Trypanosoma cruzi TCDM_00444 U2 small nuclear ribonucleoprotein 40K [V5BWU6]

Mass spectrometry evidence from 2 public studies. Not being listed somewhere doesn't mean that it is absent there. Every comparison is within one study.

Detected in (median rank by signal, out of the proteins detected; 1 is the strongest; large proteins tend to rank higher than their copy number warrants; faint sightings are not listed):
- cultured cells (Trypanosoma cruzi with Rattus norvegicus)	no. 890 of 3100 (1 study)
- cultured cells	no. 1700 of 3400 (2 studies, 1600 to 1700)

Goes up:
- amastigotes vs epimastigotes — Trypanosoma cruzi Sylvio X10 amastigotes purified from infected H9-C2 cardiomyocyte cultures vs Trypanosoma cruzi Sylvio X10 epimastigotes from axenic culture — 2.4-fold (n=4)